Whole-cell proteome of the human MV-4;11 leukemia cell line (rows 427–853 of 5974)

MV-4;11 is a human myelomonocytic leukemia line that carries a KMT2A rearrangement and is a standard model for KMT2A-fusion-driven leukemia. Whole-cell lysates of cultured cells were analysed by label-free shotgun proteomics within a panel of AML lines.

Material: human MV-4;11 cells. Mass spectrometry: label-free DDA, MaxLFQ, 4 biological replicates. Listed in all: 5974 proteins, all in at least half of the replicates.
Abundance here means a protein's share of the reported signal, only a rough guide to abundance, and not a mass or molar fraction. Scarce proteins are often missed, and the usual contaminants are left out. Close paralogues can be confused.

- ARHGAP1  510 ppm
- SRRT  510 ppm
- PPP1CA  510 ppm
- SF3B2  510 ppm
- TPT1  510 ppm
- RAB11A  510 ppm
- GRB2  510 ppm
- RPL27  500 ppm
- TTLL12  500 ppm
- PSMA1  500 ppm
- RPS15A  500 ppm
- ADK  500 ppm
- DDB1  500 ppm
- LRRC59  500 ppm
- PSAT1  500 ppm
- CNDP2  500 ppm
- RPS23  500 ppm
- KHDRBS1  490 ppm
- ATP5PD  490 ppm
- TRAP1  490 ppm
- DNM2  490 ppm
- COPB1  490 ppm
- RPL31  490 ppm
- ALDOC  490 ppm
- HMGN3  480 ppm
- SF3A1  480 ppm
- ELAVL1  480 ppm
- SAE1  480 ppm
- NAP1L1  480 ppm
- PSMA5  480 ppm
- TMPO  480 ppm
- PSMA7  480 ppm
- NOP58  480 ppm
- MARS1  480 ppm
- PFAS  470 ppm
- FDPS  470 ppm
- RPS21  470 ppm
- RSL1D1  470 ppm
- GATD3  470 ppm
- RPL29  460 ppm
- UPF1  460 ppm
- PRPF19  460 ppm
- COPB2  460 ppm
- COTL1  460 ppm
- SSRP1  460 ppm
- DLD  460 ppm
- SNRNP70  460 ppm
- EIF2S1  460 ppm
- EIF3F  460 ppm
- ARHGAP45  450 ppm
- RRBP1  450 ppm
- VAPA  450 ppm
- COMT  450 ppm
- SNRPD2  450 ppm
- CBX3  440 ppm
- GALK1  440 ppm
- YWHAQ  440 ppm
- SRRM2  440 ppm
- EIF4B  440 ppm
- ATP2A2  440 ppm
- HSD17B4  440 ppm
- H2BC21/H2BC11/H2BC3/…  440 ppm
- G6PD  440 ppm
- RPS26/RPS26P11  440 ppm
- PRMT1  440 ppm
- COLGALT1  430 ppm
- NAA15  430 ppm
- EIF3E  430 ppm
- EIF4A3  430 ppm
- SRP14  430 ppm
- G3BP1  430 ppm
- PGLS  430 ppm
- HP1BP3  430 ppm
- AIFM1  430 ppm
- PDCD4  420 ppm
- HNRNPDL  420 ppm
- RNPEP  420 ppm
- PPA2  420 ppm
- SMARCA5  420 ppm
- BCAP31  420 ppm
- GLOD4  420 ppm
- ST13/ST13P5  420 ppm
- BCLAF1  420 ppm
- CYC1  420 ppm
- ECHS1  420 ppm
- GTF2I  420 ppm
- GSPT1  410 ppm
- ERP44  410 ppm
- MAT2A  410 ppm
- RPS15  410 ppm
- ATAD3A  410 ppm
- ATP5F1C  410 ppm
- FUBP1  410 ppm
- USP7  410 ppm
- ARPC5  410 ppm
- CMPK1  410 ppm
- ACIN1  400 ppm
- RPL32  400 ppm
- RBM14  400 ppm
- KTN1  400 ppm
- CHCHD3  400 ppm
- COX5A  400 ppm
- PSMD11  400 ppm
- PFKP  400 ppm
- HDLBP  400 ppm
- ACAT2  400 ppm
- PSMC4  400 ppm
- PPM1G  400 ppm
- MTA2  400 ppm
- DDT/DDTL  400 ppm
- MACF1  390 ppm
- MYO1F  390 ppm
- NARS1  390 ppm
- RALY  390 ppm
- MYL12A  390 ppm
- COPG1  390 ppm
- CSDE1  390 ppm
- NDUFS3  390 ppm
- ARHGEF2  390 ppm
- DBI  390 ppm
- STRAP  390 ppm
- PSMA6  390 ppm
- RPL22  390 ppm
- NHERF1  390 ppm
- GMFG  380 ppm
- FERMT3  380 ppm
- EIF3I  380 ppm
- RPL14  380 ppm
- ERH  380 ppm
- SP100  380 ppm
- DNAJA1  380 ppm
- SEPTIN2  380 ppm
- PLEK  380 ppm
- SMC4  380 ppm
- SRSF2  380 ppm
- AHSA1  380 ppm
- PSMD13  370 ppm
- TRA2B  370 ppm
- RPL30  370 ppm
- CD44  370 ppm
- ANP32B  370 ppm
- SMARCC2  370 ppm
- DOCK8  370 ppm
- EIF3G  370 ppm
- RTCB  370 ppm
- ESYT2  370 ppm
- TCOF1  370 ppm
- AP2A1  370 ppm
- UGGT1  370 ppm
- ALDH18A1  370 ppm
- PDS5A  370 ppm
- ATP5PO  370 ppm
- NUP93  360 ppm
- IDI1  360 ppm
- RAD50  360 ppm
- ARPC3  360 ppm
- PSMD3  360 ppm
- APRT  360 ppm
- DECR1  360 ppm
- LAP3  360 ppm
- RPL21  360 ppm
- YWHAH  360 ppm
- NOLC1  360 ppm
- EIF3D  360 ppm
- UBE2L3  360 ppm
- NPEPPS  360 ppm
- LRRFIP1  360 ppm
- EIF2S2  360 ppm
- BZW2  360 ppm
- SF3A3  350 ppm
- SEPTIN7  350 ppm
- SRP9  350 ppm
- MAP4  350 ppm
- ARHGEF1  350 ppm
- CBX5  350 ppm
- EIF3J  350 ppm
- KIF5B  350 ppm
- DDX18  350 ppm
- PSPC1  350 ppm
- IRF2BP2  350 ppm
- TNPO1  350 ppm
- SNU13  350 ppm
- IPO4  350 ppm
- SNRPA  340 ppm
- UGP2  340 ppm
- PSMC1  340 ppm
- GBE1  340 ppm
- UBR4  340 ppm
- SUMO2  340 ppm
- EIF4H  340 ppm
- MKI67  340 ppm
- SMARCC1  340 ppm
- PSMC6  340 ppm
- DBNL  340 ppm
- PAFAH1B3  340 ppm
- SERPINB1  340 ppm
- TRIM25  330 ppm
- UQCRFS1/UQCRFS1P1  330 ppm
- FARSB  330 ppm
- PSMC2  330 ppm
- GOT2  330 ppm
- FKBP3  330 ppm
- ALYREF  330 ppm
- TCEA1  330 ppm
- ATP6V1A  330 ppm
- USP5  330 ppm
- SKP1  330 ppm
- LARP1  330 ppm
- PSMA3  330 ppm
- VRK1  330 ppm
- PSMD7  330 ppm
- DPP3  330 ppm
- COX5B  330 ppm
- DOCK2  330 ppm
- RPA1  330 ppm
- LMAN2  320 ppm
- MSH6  320 ppm
- PDCD11  320 ppm
- ETFB  320 ppm
- RPL35A  320 ppm
- PREP  320 ppm
- CORO7  320 ppm
- PDS5B  320 ppm
- SUB1  320 ppm
- LYZ  320 ppm
- PNN  320 ppm
- NUCB2  320 ppm
- PUF60  320 ppm
- RPS6KA1  320 ppm
- IGF2R  320 ppm
- IPO7  320 ppm
- SAFB2  320 ppm
- MT-CO2  320 ppm
- NDUFS1  320 ppm
- SRM  320 ppm
- SEC31A  320 ppm
- VAMP8  310 ppm
- CLTA  310 ppm
- RAB14  310 ppm
- CAPRIN1  310 ppm
- NAT10  310 ppm
- DNAJA2  310 ppm
- TOMM70  310 ppm
- DDX46  310 ppm
- SMC2  310 ppm
- ASS1  310 ppm
- PSMB1  310 ppm
- RBM39  310 ppm
- B4DLN1 – Mitochondrial dicarboxylate carrier  310 ppm
- ESD  310 ppm
- STT3A  310 ppm
- ANXA5  310 ppm
- RAB10  300 ppm
- PTPRC  300 ppm
- LETM1  300 ppm
- SMARCA4  300 ppm
- ATP6V1B2  300 ppm
- EIF3H  300 ppm
- SLC25A1  300 ppm
- RBM8A  300 ppm
- PRRC2C  300 ppm
- DDX6  300 ppm
- ARCN1  300 ppm
- H3-7  300 ppm
- DEK  300 ppm
- BUB3  300 ppm
- MTPN  300 ppm
- SCP2  300 ppm
- MAPRE1  300 ppm
- PPP2CA  300 ppm
- TOR1AIP1  300 ppm
- BAZ1B  300 ppm
- G3BP2  300 ppm
- UBE2M  300 ppm
- EIF3M  300 ppm
- PSMD6  300 ppm
- ADAR  290 ppm
- HCFC1  290 ppm
- AIMP2  290 ppm
- DKC1  290 ppm
- NACA  290 ppm
- HK2  290 ppm
- WDR11  290 ppm
- PRPF6  290 ppm
- NOP2  290 ppm
- UBE2V1  290 ppm
- CTPS1  290 ppm
- SATB1  290 ppm
- NUDT21  290 ppm
- PSMC5  290 ppm
- DTYMK  290 ppm
- DNAJC7  290 ppm
- RANGAP1  290 ppm
- ARHGAP4  290 ppm
- SMCHD1  290 ppm
- BSG  290 ppm
- CCAR1  290 ppm
- GRPEL1  280 ppm
- OGDH  280 ppm
- RPS27  280 ppm
- HNRNPH3  280 ppm
- LAMP2  280 ppm
- IQGAP2  280 ppm
- IDH3A  280 ppm
- AKR7A2  280 ppm
- HPRT1  280 ppm
- PSIP1  280 ppm
- CNOT1  280 ppm
- THOP1  280 ppm
- LASP1  280 ppm
- PGM2  280 ppm
- SARS2  280 ppm
- BOLA2  280 ppm
- ERLIN2  280 ppm
- SEPTIN9  280 ppm
- PDCD5  280 ppm
- CPSF6  280 ppm
- FARSA  280 ppm
- BZW1  280 ppm
- HADH  270 ppm
- ACADM  270 ppm
- HEATR1  270 ppm
- ME2  270 ppm
- HMGN1  270 ppm
- SSR4  270 ppm
- SUN2  270 ppm
- NUP98  270 ppm
- NAPA  270 ppm
- U2SURP  270 ppm
- NUTF2  270 ppm
- LGALS9  270 ppm
- SYK  270 ppm
- GLO1  270 ppm
- U2AF1  270 ppm
- ANXA11  270 ppm
- RAD23B  270 ppm
- RAVER1  270 ppm
- RBM25  270 ppm
- TBCB  270 ppm
- RPS28  270 ppm
- NUP205  270 ppm
- H3C1  270 ppm
- PSMC3  270 ppm
- CELF2  270 ppm
- PRDX5  270 ppm
- EIF3K  270 ppm
- HINT1  270 ppm
- SARS1  260 ppm
- AIMP1  260 ppm
- IARS2  260 ppm
- SRP68  260 ppm
- BTF3  260 ppm
- AKR1A1  260 ppm
- UQCRH  260 ppm
- SLC25A5  260 ppm
- PRPF40A  260 ppm
- IGF2BP1  260 ppm
- APEH  260 ppm
- UBE2I  260 ppm
- ADH5  260 ppm
- TBCA  260 ppm
- METAP1  260 ppm
- RRM1  260 ppm
- HDAC1  260 ppm
- AKR1B1  260 ppm
- SLIRP  250 ppm
- CAPZA2  250 ppm
- RCC1  250 ppm
- TMED10  250 ppm
- CPT1A  250 ppm
- MBNL1  250 ppm
- MTREX  250 ppm
- TYMP  250 ppm
- TXNL1  250 ppm
- PSMA2  250 ppm
- TWF2  250 ppm
- SRP72  250 ppm
- CTSD  250 ppm
- HMGCS1  250 ppm
- RNASET2  250 ppm
- LYPLA1  250 ppm
- SEC23B  250 ppm
- AGPS  250 ppm
- TPM4  250 ppm
- MAPK1  250 ppm
- ZC3HAV1  250 ppm
- CDC5L  250 ppm
- CAPN1  250 ppm
- CYB5R3  250 ppm
- UNC13D  250 ppm
- API5  240 ppm
- RHOG  240 ppm
- USO1  240 ppm
- RPS24  240 ppm
- CTSC  240 ppm
- TSN  240 ppm
- RPLP1  240 ppm
- NAP1L4  240 ppm
- FAU  240 ppm
- ADSL  240 ppm
- PSMD12  240 ppm
- UHRF1  240 ppm
- RAB5C  240 ppm
- FKBP1A  240 ppm
- RRP12  240 ppm
- P4HA1  240 ppm
- USP14  240 ppm
- EIF5  240 ppm
- NANS  240 ppm
- LMAN1  240 ppm
- STOML2  240 ppm
- XRN2  240 ppm
- XPNPEP1  240 ppm
- EEF1A2  240 ppm
- HLA-A  240 ppm
- CIP29  240 ppm
- ACACA  240 ppm
- ADSS2  230 ppm
- PDHB  230 ppm
- SH3BGRL  230 ppm
- AIP  230 ppm
- ABCF1  230 ppm
- STXBP2  230 ppm
- SON  230 ppm
- NCAPD2  230 ppm
- TPP1  230 ppm
- POLR2A  230 ppm